**dnaJ, Chaperone protein DnaJ in Escherichia coli**

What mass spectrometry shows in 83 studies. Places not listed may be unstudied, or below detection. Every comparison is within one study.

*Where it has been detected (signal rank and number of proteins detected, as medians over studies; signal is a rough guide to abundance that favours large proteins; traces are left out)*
- cultured cells (Escherichia coli with Escherichia virus T7) | no. 290 of 2700 (1 study)
- cultured cells (Escherichia coli with Piromyces finnis) | no. 290 of 1600 (1 study)
- cultured cells (Escherichia coli with Escherichia phage hildybeyeler) | no. 410 of 2400 (1 study)
- cultured cells | no. 380 of 1700 (66 studies, middle half 290 to 510)
- bdelloplasts (Escherichia coli with Bdellovibrio bacteriovorus) | no. 250 of 670 (1 study)
- adhered cells | no. 370 of 1000 (1 study)
- biofilm | no. 630 of 2100 (2 studies, 540 to 720)
- cultured cells (Escherichia coli with Eggerthella lenta) | no. 620 of 1300 (1 study)
- SNU-C5 cells (Homo sapiens with Escherichia coli) | no. 5000 of 9100 (1 study)

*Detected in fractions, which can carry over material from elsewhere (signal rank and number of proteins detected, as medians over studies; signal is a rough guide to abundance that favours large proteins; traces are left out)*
- cultured cells, membrane vesicles, gradient fraction 2 | no. 96 of 760 (1 study)
- cultured cells, ribosomes | no. 58 of 260 (1 study)
- cultured cells, inclusion bodies | no. 150 of 1100 (1 study)
- cultured cells, protein aggregates | no. 220 of 2400 (1 study)
- cultured cells, 50S ribosomal subunits | no. 120 of 560 (1 study)
- cultured cells, membrane vesicles, gradient fraction 10 | no. 170 of 1100 (1 study)
- cultured cells, insoluble fraction | no. 230 of 1900 (3 studies, 160 to 340)
- cultured cells, membrane vesicles, gradient fraction 8 | no. 230 of 2000 (1 study)
- cultured cells, membrane vesicles, gradient fraction 11 | no. 240 of 1900 (1 study)
- cultured cells, membrane vesicles | no. 220 of 1500 (1 study)
- cultured cells, membrane vesicles, gradient fraction 3 | no. 230 of 1600 (1 study)
- cultured cells, Tris/SDS-soluble fraction | no. 150 of 650 (1 study)
- cultured cells, membrane vesicles, gradient fraction 7 | no. 280 of 2000 (1 study)
- cultured cells, membranes | no. 270 of 1600 (2 studies, 240 to 290)
- cultured cells, membrane vesicles, gradient fraction 6 | no. 330 of 2000 (1 study)
- cultured cells, membrane vesicles, gradient fraction 5 | no. 350 of 2000 (1 study)
- cultured cells, membrane vesicles, gradient fraction 4 | no. 350 of 2000 (1 study)
- cultured cells, soluble high molecular weight fraction | no. 540 of 1800 (1 study)
- cultured cells, soluble fraction | no. 590 of 2100 (1 study)

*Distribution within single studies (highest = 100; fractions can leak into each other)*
- fractions of cultured cells: membrane vesicles, gradient fraction 2 100, membrane vesicles, gradient fraction 3 69, membrane vesicles, gradient fraction 8 68, membrane vesicles, gradient fraction 11 64, down to membrane vesicles, gradient fraction 6 48
- fractions of cultured cells: Tris/SDS-soluble fraction 100, Tris-soluble fraction 8

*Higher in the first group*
- Escherichia coli BW25113 cultures; CP4-57 prophage deletion vs wild type, mid-log in LB: 1.8x (n=3)
- Escherichia coli BW25113 cultures; ssrA deletion vs wild type, mid-log in LB: 1.8x (n=3)
- Escherichia coli BW25113 cultures carrying the pMW118 vector; CP4-57 prophage deletion vs wild type, both with pMW118 vector: 1.8x (n=3)
- Escherichia coli BW25113 cultures carrying the pMW118 vector; ssrA deletion vs wild type, both with pMW118 vector: 1.7x (n=3); this study has 2 more such comparisons
- Escherichia coli K-12 cells; editing-deficient IleRS vs wild-type IleRS, both with clpB deletion and valine added: 6.1x (n=4)
- Escherichia coli K-12 cells; editing-deficient IleRS vs wild-type IleRS, both with clpB deletion and norvaline added: 4.6x (n=4)
- Escherichia coli K-12 cells; valine added vs no addition, editing-deficient IleRS with clpB deletion: 4.1x (n=4)
- Escherichia coli K-12 cells; norvaline added vs no addition, editing-deficient IleRS with clpB deletion: 3.7x (n=4); this study has 2 more such comparisons
- Escherichia coli W3110 Δrha cells carrying a rhamnose-inducible expression vector, grown in LB; periplasmic hGH production (PhoA signal peptide) vs empty vector: 1.6x (n=3)
- Escherichia coli MG1655 cultures grown to mid-log phase; rpoB H526Y mutant vs wild type: 1.7x (n=3)
- human SNU-C5 colorectal cancer cells; EPEC-0 infection (2 h) vs uninfected: 5.5x (n=2)
- human SNU-C5 colorectal cancer cells; EPEC-1 infection (2 h) vs uninfected: 27x (n=2)
- human SNU-C5 colorectal cancer cells; EPEC-2 infection (2 h) vs uninfected: 22x (n=2)
- human SNU-C5 colorectal cancer cells; EPEC-1 TirAA infection (2 h) vs uninfected: 32x (n=2)

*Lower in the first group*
- Escherichia coli W3110 Δrha cells carrying a rhamnose-inducible expression vector, grown in LB; periplasmic hGH production (DsbA signal peptide) vs empty vector: 2x (n=3)
- Escherichia coli K-12 MG1655 cultures in minimal medium; 0.95 mM glyphosate from start (chronic) vs vehicle control: 1.7x (n=3)

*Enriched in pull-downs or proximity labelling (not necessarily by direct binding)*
- TALON pull-downs of membrane extracts from Escherichia coli BL21 cells overexpressing SecYEG; His-tagged SecYEG pull-down vs untagged SecYEG control, without cross-linking: 21x (n=4)
- TALON pull-downs of membrane extracts from Escherichia coli BL21 cells overexpressing SecYEG; His-tagged SecYEG pull-down vs untagged SecYEG control, both cross-linked with DSS: 49x (n=4)
- anti-FLAG pull-downs of peptidisc-reconstituted membrane proteome from Escherichia coli K-12 cells; SecY-SPA pull-down vs control pull-down: 2.7x (n=3)

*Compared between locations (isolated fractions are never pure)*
- Escherichia coli K-12 MG1655 cells grown in LB to early stationary phase; Tris/SDS-soluble fraction vs Tris-soluble fraction: 12x higher (n=3)